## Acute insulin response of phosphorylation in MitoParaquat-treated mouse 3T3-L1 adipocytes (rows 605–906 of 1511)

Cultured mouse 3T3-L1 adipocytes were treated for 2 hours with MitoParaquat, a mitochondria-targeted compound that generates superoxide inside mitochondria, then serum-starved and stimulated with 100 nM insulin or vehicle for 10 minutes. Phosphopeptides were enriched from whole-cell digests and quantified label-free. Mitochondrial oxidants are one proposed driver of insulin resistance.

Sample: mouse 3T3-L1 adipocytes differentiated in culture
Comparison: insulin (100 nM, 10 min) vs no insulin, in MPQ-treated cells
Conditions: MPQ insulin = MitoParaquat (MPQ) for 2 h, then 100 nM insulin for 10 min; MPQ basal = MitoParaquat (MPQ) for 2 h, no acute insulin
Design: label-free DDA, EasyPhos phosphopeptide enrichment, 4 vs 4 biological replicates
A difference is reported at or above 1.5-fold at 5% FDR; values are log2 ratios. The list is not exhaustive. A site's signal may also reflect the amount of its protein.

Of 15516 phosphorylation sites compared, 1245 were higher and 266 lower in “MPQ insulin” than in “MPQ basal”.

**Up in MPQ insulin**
Spp1 S213 Osteopontin [P10923]: +3.0, q=0.01
Mical3 S1216 [F-actin]-monooxygenase MICAL3 [Q8CJ19]: +3.0, q=2e-05
Tor1aip1 S201 Torsin-1A-interacting protein 1 [Q921T2]: +3.0, q=0.003
Pikfyve S23 1-phosphatidylinositol 3-phosphate 5-kinase [Q9Z1T6]: +3.0, q=0.001
Itsn1 T970 Intersectin-1 [Q9Z0R4]: +3.0, q=0.0006
Spdl1 S552 Protein Spindly [Q923A2]: +3.0, q=0.02
Luzp1 S823 Leucine zipper protein 1 [Q8R4U7]: +3.0, q=0.01
Strn4 T377 Striatin-4 [P58404]: +3.0, q=0.005
Foxp4 S296 Forkhead box protein P4 [Q9DBY0]: +3.0, q=0.002
Fam193a S648 Protein FAM193A [Q8CGI1]: +3.0, q=0.0004
Hnrnpa1 S199 Heterogeneous nuclear ribonucleoprotein A1 [P49312]: +3.0, q=0.0001
Szt2 S3230 KICSTOR complex protein SZT2 [A2A9C3]: +3.0, q=6e-05
Rad23b T159 UV excision repair protein RAD23 homolog B [P54728]: +3.0, q=0.04
Pfkfb2 S486 6-phosphofructo-2-kinase/fructose-2,6-bisphosphatase 2 [P70265]: +3.0, q=0.0007
Zc3h11a S740 Zinc finger CCCH domain-containing protein 11A [Q6NZF1]: +3.0, q=0.0002
Adam17 T790 Disintegrin and metalloproteinase domain-containing protein 17 [Q9Z0F8]: +3.0, q=0.0007
Fam13a S287 Protein FAM13A [Q8BGI4]: +3.0, q=1e-05
Bmi1 S314 Polycomb complex protein BMI-1 [P25916]: +3.0, q=0.02
Fgfr1 S452 Fibroblast growth factor receptor 1 [P16092]: +3.0, q=0.004
Cobll1 S770 Cordon-bleu protein-like 1 [Q3UMF0]: +3.0, q=0.001
Ndrg3 S333 Protein NDRG3 [Q9QYF9]: +3.0, q=0.0006
Ubap2l S436 Ubiquitin-associated protein 2-like [Q80X50]: +3.0, q=0.003
Osbpl5 T64 Oxysterol-binding protein-related protein 5 [Q9ER64]: +3.0, q=0.004
Sik2 S545 Serine/threonine-protein kinase SIK2 [Q8CFH6]: +2.9, q=0.0005
Spag7 S202 Sperm-associated antigen 7 [Q7TNE3]: +2.9, q=0.02
Fas S207 Tumor necrosis factor receptor superfamily member 6 [P25446]: +2.9, q=0.01
Maf1 S75 Repressor of RNA polymerase III transcription MAF1 homolog [Q9D0U6]: +2.9, q=0.007
Prkag2 S117 5'-AMP-activated protein kinase subunit gamma-2 [Q91WG5]: +2.9, q=0.02
Sgta S307 Small glutamine-rich tetratricopeptide repeat-containing protein alpha [Q8BJU0]: +2.9, q=2e-05
Pcbp1 S231 Poly(rC)-binding protein 1 [P60335]: +2.9, q=0.03
Ahnak S4890 AHNAK nucleoprotein [E9Q616]: +2.9, q=3e-05
Akt2 Y456 RAC-beta serine/threonine-protein kinase [Q60823]: +2.9, q=0.0007
Lpin1 S356 Phosphatidate phosphatase LPIN1 [Q91ZP3]: +2.9, q=0.004
Slmap S148 Sarcolemmal membrane-associated protein [Q3URD3]: +2.9, q=4e-05
Bod1l S2907 Biorientation of chromosomes in cell division protein 1-like 1 [E9Q6J5]: +2.9, q=0.002
Arfip2 T75 Arfaptin-2 [Q8K221]: +2.9, q=0.03
Sh3d19 S274 SH3 domain-containing protein 19 [Q91X43]: +2.9, q=8e-05
Ube2h S3 and/or S5 Ubiquitin-conjugating enzyme E2 H [P62257]: +2.9, q=1e-05
Bcl9l S944 B-cell CLL/lymphoma 9-like protein [Q67FY2]: +2.9, q=0.02
Psma5 S16 Proteasome subunit alpha type-5 [Q9Z2U1]: +2.9, q=0.001
Raf1 S642 RAF proto-oncogene serine/threonine-protein kinase [Q99N57]: +2.9, q=0.0007
Tlr9 S423 Toll-like receptor 9 [Q9EQU3]: +2.9, q=0.007
Ccdc50 T28 Coiled-coil domain-containing protein 50 [Q810U5]: +2.9, q=0.04
Add3 T12 Gamma-adducin [Q9QYB5]: +2.9, q=0.02
Mylk T1800 Myosin light chain kinase, smooth muscle [Q6PDN3]: +2.9, q=0.03
Dennd1b S633 DENN domain-containing protein 1B [Q3U1T9]: +2.9, q=0.0002
Jund S90 Transcription factor JunD [P15066]: +2.9, q=0.001
Pde3b S273 cGMP-inhibited 3',5'-cyclic phosphodiesterase 3B [Q61409]: +2.9, q=0.0002
Pde3b S274 cGMP-inhibited 3',5'-cyclic phosphodiesterase 3B [Q61409]: +2.9, q=0.0002
Rps6 S242 Small ribosomal subunit protein eS6 [P62754]: +2.8, q=0.003
Gigyf2 S26 GRB10-interacting GYF protein 2 [Q6Y7W8]: +2.8, q=0.0001
Gsk3a S21 Glycogen synthase kinase-3 alpha [Q2NL51]: +2.8, q=0.0001
Ccm2 S402 Cerebral cavernous malformations protein 2 homolog [Q8K2Y9]: +2.8, q=0.003
Cep170 S1150 Centrosomal protein of 170 kDa [Q6A065]: +2.8, q=4e-05
Gigyf2 S30 GRB10-interacting GYF protein 2 [Q6Y7W8]: +2.8, q=0.0001
Dnaja1 S83 DnaJ homolog subfamily A member 1 [P63037]: +2.8, q=0.03
Vim S39 Vimentin [P20152]: +2.8, q=0.003
Flnc S2234 Filamin-C [Q8VHX6]: +2.8, q=3e-05
Prkaa1 S496 5'-AMP-activated protein kinase catalytic subunit alpha-1 [Q5EG47]: +2.8, q=2e-05
Pnn S96 Pinin [O35691]: +2.8, q=0.001
Gsk3b S9 Glycogen synthase kinase-3 beta [Q9WV60]: +2.8, q=5e-05
Ndrg3 T332 Protein NDRG3 [Q9QYF9]: +2.8, q=0.03
Timm50 S341 Mitochondrial import inner membrane translocase subunit TIM50 [Q9D880]: +2.8, q=4e-05
Polr2a S1896 DNA-directed RNA polymerase II subunit RPB1 [P08775]: +2.8, q=0.01
Ncoa6 S1485 Nuclear receptor coactivator 6 [Q9JL19]: +2.8, q=0.02
Ark2n S67 Protein ARK2N [Q8BH50]: +2.8, q=0.02
Phf8 S984 Histone lysine demethylase PHF8 [Q80TJ7]: +2.8, q=0.0007
Sos1 T1249 and/or S1251 Son of sevenless homolog 1 [Q62245]: +2.8, q=0.0009
Znf609 S413 Zinc finger protein 609 [Q8BZ47]: +2.8, q=0.0002
Ncor1 S70 Nuclear receptor corepressor 1 [Q60974]: +2.8, q=0.0005
Tbc1d15 S662 TBC1 domain family member 15 [Q9CXF4]: +2.8, q=0.005
Yju2b S300 Probable splicing factor YJU2B [Q9D516]: +2.8, q=0.003
Irs2 Y970 Insulin receptor substrate 2 [P81122]: +2.7, q=0.005
Patl1 S179 Protein PAT1 homolog 1 [Q3TC46]: +2.7, q=4e-05
Sos1 S1120 Son of sevenless homolog 1 [Q62245]: +2.7, q=0.0004
Cdc42bpa S1616 Serine/threonine-protein kinase MRCK alpha [Q3UU96]: +2.7, q=0.0006
Cic S2299 Protein capicua homolog [Q924A2]: +2.7, q=0.01
Pum1 S209 Pumilio homolog 1 [Q80U78]: +2.7, q=0.03
Zc3hc1 S406 Zinc finger C3HC-type protein 1 [Q80YV2]: +2.7, q=0.0006
Usp24 S1296 Ubiquitin carboxyl-terminal hydrolase 24 [B1AY13]: +2.7, q=0.002
Patl1 S184 Protein PAT1 homolog 1 [Q3TC46]: +2.7, q=3e-05
Phldb1 S431 Pleckstrin homology-like domain family B member 1 [Q6PDH0]: +2.7, q=0.0002
Pip4p1 S169 Type 1 phosphatidylinositol 4,5-bisphosphate 4-phosphatase [Q3TWL2]: +2.7, q=0.004
Pfkfb3 S496 6-phosphofructo-2-kinase/fructose-2, 6-biphosphatase 3 splice variant 2 [A7UAK5]: +2.7, q=0.01
Bod1l S632 Biorientation of chromosomes in cell division protein 1-like 1 [E9Q6J5]: +2.7, q=0.02
Ndrg3 S331 Protein NDRG3 [Q9QYF9]: +2.7, q=0.02
Fam13a S397 Protein FAM13A [Q8BGI4]: +2.7, q=0.01
Taf9 S149 Transcription initiation factor TFIID subunit 9 [Q8VI33]: +2.7, q=4e-05
Rps6kb1 S427 Ribosomal protein S6 kinase beta-1 [Q8BSK8]: +2.7, q=0.006
Zfp36 S82 mRNA decay activator protein ZFP36 [P22893]: +2.7, q=0.02
Phf2 S1057 Lysine-specific demethylase PHF2 [Q9WTU0]: +2.6, q=0.003
Optn S530 Optineurin [Q8K3K8]: +2.6, q=0.01
Bnip3l S165 BCL2/adenovirus E1B 19 kDa protein-interacting protein 3-like [Q9Z2F7]: +2.6, q=0.0001
Pex14 S232 Peroxisomal membrane protein PEX14 [Q9R0A0]: +2.6, q=0.02
Irs1 Y608 Insulin receptor substrate 1 [P35569]: +2.6, q=0.0007
Phactr4 T146 and/or S148 and/or S152 Phosphatase and actin regulator 4 [Q501J7]: +2.6, q=0.0002
Ppp6r1 S739 Serine/threonine-protein phosphatase 6 regulatory subunit 1 [Q7TSI3]: +2.6, q=0.002
Ranbp3 S58 Ran-binding protein 3 [Q9CT10]: +2.6, q=2e-05
Ddx17 S520 Probable ATP-dependent RNA helicase DDX17 [Q501J6]: +2.6, q=0.008
Nup50 S234 Nuclear pore complex protein Nup50 [Q9JIH2]: +2.6, q=0.0001
Cep170b T425 Centrosomal protein of 170 kDa protein B [Q80U49]: +2.6, q=0.03
Hspa12b S276 Heat shock 70 kDa protein 12B [Q9CZJ2]: +2.6, q=5e-05
Osbpl5 S67 Oxysterol-binding protein-related protein 5 [Q9ER64]: +2.6, q=0.002
C2cd5 S295 C2 domain-containing protein 5 [Q7TPS5]: +2.6, q=0.01
Ccdc6 T373 Coiled-coil domain-containing protein 6 [D3YZP9]: +2.6, q=0.02
Vmn1r210 S153 Vomeronasal type-1 receptor [Q8R274]: +2.6, q=8e-05
Ifnar2 S432 Interferon alpha/beta receptor 2 [O35664]: +2.6, q=0.05
Raf1 T641 RAF proto-oncogene serine/threonine-protein kinase [Q99N57]: +2.6, q=0.008
Nos3 T635 Nitric oxide synthase 3 [P70313]: +2.6, q=0.04
Utrn S3295 Utrophin [E9Q6R7]: +2.6, q=0.0002
Pikfyve S329 1-phosphatidylinositol 3-phosphate 5-kinase [Q9Z1T6]: +2.6, q=0.009
Tbc1d4 S577 TBC1 domain family member 4 [Q8BYJ6]: +2.6, q=0.0001
Ankib1 S906 Ankyrin repeat and IBR domain-containing protein 1 [Q6ZPS6]: +2.5, q=0.05
Wdr33 S999 pre-mRNA 3' end processing protein WDR33 [Q8K4P0]: +2.5, q=0.003
Rtn4 S223 Reticulon-4 [Q99P72]: +2.5, q=0.02
Frs2 S503 Fibroblast growth factor receptor substrate 2 [Q8C180]: +2.5, q=0.0003
Mideas T647 and/or S653 Mitotic deacetylase associated SANT domain protein [E9Q2I4]: +2.5, q=0.0001
Pcbp2 S268 Poly(rC)-binding protein 2 [Q61990]: +2.5, q=0.0002
Wnk4 S676 Serine/threonine-protein kinase WNK4 [Q80UE6]: +2.5, q=0.0002
Bnip3l S94 BCL2/adenovirus E1B 19 kDa protein-interacting protein 3-like [Q9Z2F7]: +2.5, q=0.04
Prag1 S131 Inactive tyrosine-protein kinase PRAG1 [Q571I4]: +2.5, q=0.0002
Map1a T504 Microtubule-associated protein 1A [Q9QYR6]: +2.5, q=0.002
Arhgef12 S341 Rho guanine nucleotide exchange factor 12 [Q8R4H2]: +2.5, q=2e-05
Nop2 S59 28S rRNA (cytosine-C(5))-methyltransferase [Q922K7]: +2.5, q=0.001
Toe1 S349 Target of EGR1 protein 1 [Q9D2E2]: +2.5, q=0.05
Bbx S159 HMG box transcription factor BBX [Q8VBW5]: +2.5, q=8e-05
Pnn S698 Pinin [O35691]: +2.5, q=0.01
Morc3 S563 MORC family CW-type zinc finger protein 3 [F7BJB9]: +2.5, q=0.001
Taf15 S373 TAF15 RNA polymerase II, TATA box binding protein (TBP)-associated factor [Q8BQ46]: +2.5, q=0.0002
Arhgap29 S920 Rho GTPase-activating protein 29 [Q8CGF1]: +2.5, q=0.03
Rps6ka3 T365 Ribosomal protein S6 kinase alpha-3 [P18654]: +2.5, q=0.0004
Pdlim5 S137 PDZ and LIM domain protein 5 [Q8CI51]: +2.5, q=0.0004
Rnf113a1 S6 Ring finger protein 113A1 [Q8R3P8]: +2.5, q=0.01
Mtx3 S311 Metaxin [D3YTP3]: +2.5, q=0.0008
Zfp36l2 S127 mRNA decay activator protein ZFP36L2 [P23949]: +2.5, q=6e-05
Mdm2 S163 E3 ubiquitin-protein ligase Mdm2 [P23804]: +2.5, q=9e-05
U2surp S244 U2 snRNP-associated SURP motif-containing protein [Q6NV83]: +2.5, q=0.0002
Iqsec1 S106 IQ motif and SEC7 domain-containing protein 1 [Q8R0S2]: +2.5, q=0.001
Jpt2 S30 Jupiter microtubule associated homolog 2 [Q6PGH2]: +2.5, q=0.03
Larp4b S400 La-related protein 4B [Q6A0A2]: +2.5, q=0.001
Vapb S146 Vesicle-associated membrane protein-associated protein B [Q9QY76]: +2.5, q=0.02
Bcl9l S972 B-cell CLL/lymphoma 9-like protein [Q67FY2]: +2.5, q=0.0005
Map1a S1008 Microtubule-associated protein 1A [Q9QYR6]: +2.5, q=0.003
Fchsd2 S681 F-BAR and double SH3 domains protein 2 [Q3USJ8]: +2.5, q=0.01
Son S1021 Protein SON [Q9QX47]: +2.4, q=0.01
Mindy2 S7 Ubiquitin carboxyl-terminal hydrolase MINDY-2 [Q6PDI6]: +2.4, q=0.002
Matr3 S188 Matrin-3 [Q8K310]: +2.4, q=4e-05
Tpd52l2 S12 Tumor protein D54 [Q9CYZ2]: +2.4, q=0.0002
Zzef1 T1519 Zinc finger ZZ-type and EF-hand domain-containing protein 1 [Q5SSH7]: +2.4, q=0.05
Gab2 S211 GRB2-associated-binding protein 2 [Q9Z1S8]: +2.4, q=4e-05
Trip12 S1063 E3 ubiquitin-protein ligase TRIP12 [G5E870]: +2.4, q=0.008
Cic S1338 Protein capicua homolog [Q924A2]: +2.4, q=0.02
Myo10 S972 Unconventional myosin-X [F8VQB6]: +2.4, q=0.03
Tbc1d4 S348 TBC1 domain family member 4 [Q8BYJ6]: +2.4, q=6e-05
Slc9a1 S801 Sodium/hydrogen exchanger 1 [Q61165]: +2.4, q=0.01
Rhbdf2 S357 Inactive rhomboid protein 2 [Q80WQ6]: +2.4, q=0.008
Smcr8 S416 Guanine nucleotide exchange protein SMCR8 [Q3UMB5]: +2.4, q=0.0004
Cep170b S653 Centrosomal protein of 170 kDa protein B [Q80U49]: +2.4, q=3e-05
Cic T2300 Protein capicua homolog [Q924A2]: +2.4, q=0.003
Stx12 S139 Syntaxin-12 [Q9ER00]: +2.4, q=0.0003
Rai14 S293 Ankycorbin [Q9EP71]: +2.4, q=0.004
Otud7b S680 OTU domain-containing protein 7B [B2RUR8]: +2.4, q=0.02
Bicd2 S331 Protein bicaudal D homolog 2 [Q921C5]: +2.3, q=0.005
Cbll1 S201 E3 ubiquitin-protein ligase Hakai [Q9JIY2]: +2.3, q=0.003
Grb10 T509 Growth factor receptor-bound protein 10 [Q60760]: +2.3, q=0.003
Cast S518 Calpastatin [P51125]: +2.3, q=0.02
Fam13a S322 Protein FAM13A [Q8BGI4]: +2.3, q=0.0001
Eeig1 S252 Early estrogen-induced gene 1 protein [Q78T81]: +2.3, q=0.007
Trafd1 S450 TRAF-type zinc finger domain-containing protein 1 [Q3UDK1]: +2.3, q=4e-05
Tlnrd1 S15 Talin rod domain-containing protein 1 [Q9ERE8]: +2.3, q=0.03
Vgll4 S58 Transcription cofactor vestigial-like protein 4 [Q80V24]: +2.3, q=0.006
Sash1 S94 SAM and SH3 domain-containing protein 1 [P59808]: +2.3, q=0.04
Nadk S46 NAD kinase [P58058]: +2.3, q=0.004
Rin2 S495 Ras and Rab interactor 2 [Q9D684]: +2.3, q=0.02
Tpr T2184 Nucleoprotein TPR [F6ZDS4]: +2.3, q=0.001
Prkag2 S113 5'-AMP-activated protein kinase subunit gamma-2 [Q91WG5]: +2.3, q=0.005
Trappc12 S338 Trafficking protein particle complex subunit 12 [Q8K2L8]: +2.3, q=0.0004
Rad23b S160 UV excision repair protein RAD23 homolog B [P54728]: +2.3, q=0.02
Gab2 S142 GRB2-associated-binding protein 2 [Q9Z1S8]: +2.3, q=0.002
Morc2a S737 and/or S741 ATPase MORC2A [Q69ZX6]: +2.3, q=0.001
Eif4enif1 S300 Eukaryotic translation initiation factor 4E transporter [Q9EST3]: +2.3, q=0.05
Ranbp3 T165 Ran-binding protein 3 [Q9CT10]: +2.3, q=0.0003
Nolc1 S625 Nucleolar and coiled-body phosphoprotein 1 [E9Q5C9]: +2.3, q=0.01
Camsap1 S1069 Calmodulin-regulated spectrin-associated protein 1 [A2AHC3]: +2.3, q=0.0001
Stmn1 S25 Stathmin [P54227]: +2.2, q=0.01
Gorasp2 T222 Golgi reassembly-stacking protein 2 [Q99JX3]: +2.2, q=0.0007
Sipa1l2 S1461 Signal-induced proliferation-associated 1-like protein 2 [Q80TE4]: +2.2, q=3e-05
Gorasp2 T225 Golgi reassembly-stacking protein 2 [Q99JX3]: +2.2, q=0.0007
Afg2a S244 ATPase family gene 2 protein homolog A [Q3UMC0]: +2.2, q=0.0007
Eif4ebp1 S64 Eukaryotic translation initiation factor 4E-binding protein 1 [Q60876]: +2.2, q=0.0002
Parg S297 Poly(ADP-ribose) glycohydrolase [O88622]: +2.2, q=0.0001
Cnbp S49 CCHC-type zinc finger nucleic acid binding protein [P53996]: +2.2, q=0.0007
Eef1d T129 Elongation factor 1-delta [P57776]: +2.2, q=0.03
Vamp3 S48 Vesicle-associated membrane protein 3 [P63024]: +2.2, q=0.01
Cep350 S1259 Centrosome-associated protein 350 [E9Q309]: +2.2, q=0.02
Prr14 S135 Proline-rich protein 14 [Q7TPN9]: +2.2, q=0.001
Dbnl S291 Drebrin-like protein [Q62418]: +2.2, q=0.0008
Ncbp1 S7 Nuclear cap-binding protein subunit 1 [Q3UYV9]: +2.2, q=0.02
Palld S901 Palladin [Q9ET54]: +2.2, q=3e-05
Cast S303 Calpastatin [P51125]: +2.2, q=8e-05
Mknk2 S74 MAP kinase-interacting serine/threonine-protein kinase 2 [Q8CDB0]: +2.2, q=6e-05
Irs2 S819 Insulin receptor substrate 2 [P81122]: +2.2, q=0.04
Pcm1 S384 Pericentriolar material 1 protein [Q9R0L6]: +2.2, q=7e-05
Cic S2304 Protein capicua homolog [Q924A2]: +2.2, q=0.003
Zfand5 T52 AN1-type zinc finger protein 5 [O88878]: +2.2, q=0.05
Sh3bp1 S632 SH3 domain-binding protein 1 [P55194]: +2.2, q=0.0005

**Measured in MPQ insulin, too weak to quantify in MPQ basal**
Tanc2 S1466 Protein TANC2 [A2A690]: 4/4 replicates
Fam110c S278 Protein FAM110C [Q8VE94]: 4/4 replicates
Atrx S691 Transcriptional regulator ATRX [Q61687]: 4/4 replicates
Arfgap2 S363 ADP-ribosylation factor GTPase-activating protein 2 [Q99K28]: 4/4 replicates
Nrbp2 S207 Nuclear receptor-binding protein 2 [Q91V36]: 4/4 replicates
Ppp1r13l S151 RelA-associated inhibitor [Q5I1X5]: 4/4 replicates
Phf2 S650 Lysine-specific demethylase PHF2 [Q9WTU0]: 4/4 replicates
Bod1l S795 Biorientation of chromosomes in cell division protein 1-like 1 [E9Q6J5]: 4/4 replicates
Pom121 T708 Nuclear envelope pore membrane protein POM 121 [Q8K3Z9]: 4/4 replicates
Ppp1r3b S260 Protein phosphatase 1 regulatory subunit 3B [Q8C767]: 4/4 replicates
Myo5a S603 Unconventional myosin-Va [Q99104]: 4/4 replicates
Tmod3 S71 Tropomodulin-3 [Q9JHJ0]: 4/4 replicates
Kat7 S52 Histone acetyltransferase KAT7 [Q5SVQ0]: 4/4 replicates
Mknk2 S231 MAP kinase-interacting serine/threonine-protein kinase 2 [Q8CDB0]: 4/4 replicates
Dmxl1 S922 DmX-like protein 1 [Q6PNC0]: 4/4 replicates
Igbp1 S291 Immunoglobulin-binding protein 1 [Q61249]: 4/4 replicates
Phf3 S839 PHD finger protein 3 [B2RQG2]: 4/4 replicates
Nifk S205 MKI67 FHA domain-interacting nucleolar phosphoprotein [Q91VE6]: 4/4 replicates
Hycc2 S508 Hyccin 2 [Q8C729]: 4/4 replicates
Chd1 S1619 Chromodomain-helicase-DNA-binding protein 1 [P40201]: 4/4 replicates
Bahd1 S121 Bromo adjacent homology domain-containing 1 protein [Q497V6]: 4/4 replicates
Trpm7 S1292 Transient receptor potential cation channel subfamily M member 7 [Q923J1]: 4/4 replicates
Rtf1 S702 RNA polymerase-associated protein RTF1 homolog [A2AQ19]: 4/4 replicates
Kmt2c S2811 Histone-lysine N-methyltransferase 2C [Q8BRH4]: 4/4 replicates
Tbc1d4 S814 and/or S817 TBC1 domain family member 4 [Q8BYJ6]: 4/4 replicates
Pcf11 S645 Pre-mRNA cleavage complex 2 protein Pcf11 [G3X9Z4]: 4/4 replicates
Rab35 Y5 Ras-related protein Rab-35 [Q6PHN9]: 4/4 replicates
Mtmr14 S624 Phosphatidylinositol-3,5-bisphosphate 3-phosphatase MTMR14 [Q8VEL2]: 4/4 replicates
Sh2b2 Y277 SH2B adapter protein 2 [Q9JID9]: 4/4 replicates
Tef S30 Thyrotroph embryonic factor [Q9JLC6]: 4/4 replicates
Gak S2 Cyclin-G-associated kinase [Q99KY4]: 4/4 replicates

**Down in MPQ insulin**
Slc33a1 S42 Acetyl-coenzyme A transporter 1 [Q99J27]: -0.9, q=0.01
Apbb2 S330 Amyloid beta precursor protein binding family B member 2 [Q9DBR4]: -0.9, q=0.04
Phldb1 S378 Pleckstrin homology-like domain family B member 1 [Q6PDH0]: -0.9, q=0.004
Bod1l S2898 Biorientation of chromosomes in cell division protein 1-like 1 [E9Q6J5]: -0.9, q=0.005
Tbc1d12 S307 TBC1 domain family member 12 [Q6A039]: -0.9, q=0.02
Tbc1d12 S205 TBC1 domain family member 12 [Q6A039]: -0.9, q=0.03
Osbp S377 Oxysterol-binding protein 1 [Q3B7Z2]: -0.9, q=0.03
Adrb3 S243 Beta-3 adrenergic receptor [P25962]: -0.9, q=0.01
Cavin2 S296 Caveolae-associated protein 2 [Q63918]: -0.9, q=0.01
Khdrbs1 S58 KH domain-containing, RNA-binding, signal transduction-associated protein 1 [Q60749]: -0.9, q=0.003
Wrnip1 S91 ATPase WRNIP1 [Q91XU0]: -0.9, q=0.03
Osbpl11 S194 Oxysterol-binding protein-related protein 11 [Q8CI95]: -0.9, q=0.003
Ostf1 S214 Osteoclast-stimulating factor 1 [Q62422]: -0.9, q=0.01
Sh3rf1 T747 E3 ubiquitin-protein ligase SH3RF1 [Q69ZI1]: -0.9, q=0.03
Srcap T583 Snf2-related CREBBP activator protein [A0A087WQ44]: -0.9, q=0.04
Wrnip1 S92 ATPase WRNIP1 [Q91XU0]: -0.9, q=0.03
Purg S163 Purine-rich element-binding protein gamma [Q8R4E6]: -0.8, q=0.008
Ahnak T5590 AHNAK nucleoprotein [E9Q616]: -0.8, q=0.01
Atf7 T101 Cyclic AMP-dependent transcription factor ATF-7 [Q8R0S1]: -0.8, q=0.03
Arhgef7 S776 Rho guanine nucleotide exchange factor 7 [Q9ES28]: -0.8, q=0.006
Plin1 S130 Perilipin-1 [Q8CGN5]: -0.8, q=0.02
Sh3pxd2a S1034 SH3 and PX domain-containing protein 2A [O89032]: -0.8, q=0.01
Cep170 S1102 Centrosomal protein of 170 kDa [Q6A065]: -0.8, q=0.03
Fnbp1 S299 Formin-binding protein 1 [Q80TY0]: -0.8, q=0.02
Dlc1 S89 Rho GTPase-activating protein 7 [Q9R0Z9]: -0.8, q=0.03
Cav1 S9 Caveolin-1 [P49817]: -0.8, q=0.05
Ssbp3 S347 Single-stranded DNA-binding protein 3 [Q9D032]: -0.8, q=0.004
Ahnak S5555 AHNAK nucleoprotein [E9Q616]: -0.8, q=0.02
Mief1 S55 Mitochondrial dynamics protein MID51 [Q8BGV8]: -0.8, q=0.04
Mief1 S59 Mitochondrial dynamics protein MID51 [Q8BGV8]: -0.8, q=0.04
Atxn2l S683 Ataxin-2-like protein [Q7TQH0]: -0.8, q=0.01
Map3k7 S432 Mitogen-activated protein kinase kinase kinase 7 [Q62073]: -0.8, q=0.03
Epb41l1 S639 Band 4.1-like protein 1 [Q9Z2H5]: -0.8, q=0.01
Zdhhc8 S672 Palmitoyltransferase ZDHHC8 [Q5Y5T5]: -0.8, q=0.05
Dst S7336 Dystonin [Q91ZU6]: -0.8, q=0.009
Dst S7333 Dystonin [Q91ZU6]: -0.7, q=0.01
Itpr1 S1588 Inositol 1,4,5-trisphosphate-gated calcium channel ITPR1 [P11881]: -0.7, q=0.02
Arfgef1 S1566 Brefeldin A-inhibited guanine nucleotide-exchange protein 1 [G3X9K3]: -0.7, q=0.02
Sufu S342 Suppressor of fused homolog [Q9Z0P7]: -0.7, q=0.05
Plcb3 S1105 1-phosphatidylinositol 4,5-bisphosphate phosphodiesterase beta-3 [P51432]: -0.7, q=0.02
Suz12 S585 Polycomb protein Suz12 [Q80U70]: -0.7, q=0.03
Ahnak S1036 AHNAK nucleoprotein [E9Q616]: -0.7, q=0.02
Stim2 S626 Stromal interaction molecule 2 [P83093]: -0.7, q=0.02
Vcpip1 S993 Deubiquitinating protein VCPIP1 [Q8CDG3]: -0.7, q=0.04
Slain2 S354 SLAIN motif-containing protein 2 [Q8CI08]: -0.7, q=0.01
Purg S159 Purine-rich element-binding protein gamma [Q8R4E6]: -0.7, q=0.02
Spast S243 Spastin [Q9QYY8]: -0.7, q=0.01
Sik2 S587 Serine/threonine-protein kinase SIK2 [Q8CFH6]: -0.7, q=0.009
Dbt S220 Lipoamide acyltransferase component of branched-chain alpha-keto acid dehydrogenase complex, mitochondrial [P53395]: -0.7, q=0.04
Luzp1 S261 Leucine zipper protein 1 [Q8R4U7]: -0.7, q=0.05
Ksr1 S320 Kinase suppressor of Ras 1 [Q61097]: -0.7, q=0.05
Arhgef2 S885 Rho guanine nucleotide exchange factor 2 [Q60875]: -0.6, q=0.03
Ssbp2 S321 Single-stranded DNA-binding protein 2 [Q9CYZ8]: -0.6, q=0.03
Purg S166 Purine-rich element-binding protein gamma [Q8R4E6]: -0.6, q=0.03
Sipa1l1 S1387 Signal-induced proliferation-associated 1-like protein 1 [Q8C0T5]: -0.6, q=0.04
Znf532 S293 and/or S297 Zinc finger protein 532 [Q6NXK2]: -0.6, q=0.04
Lats1 S204 Serine/threonine-protein kinase LATS1 [Q8BYR2]: -0.6, q=0.03
Klc1 S520 and/or S523 Kinesin light chain 1 [O88447]: -0.6, q=0.04
Mark3 S469 MAP/microtubule affinity-regulating kinase 3 [Q03141]: -0.6, q=0.03
Eif4enif1 S137 Eukaryotic translation initiation factor 4E transporter [Q9EST3]: -0.6, q=0.03
Prr5 S241 Proline-rich protein 5 [Q812A5]: -0.6, q=0.03
Rabgef1 S124 Rab5 GDP/GTP exchange factor [Q9JM13]: -0.6, q=0.04
Slc9a1 S603 Sodium/hydrogen exchanger 1 [Q61165]: -0.6, q=0.04
Septin7 T425 Septin-7 [O55131]: -0.6, q=0.03
Slc25a4 S42 ADP/ATP translocase 1 [P48962]: -0.6, q=0.03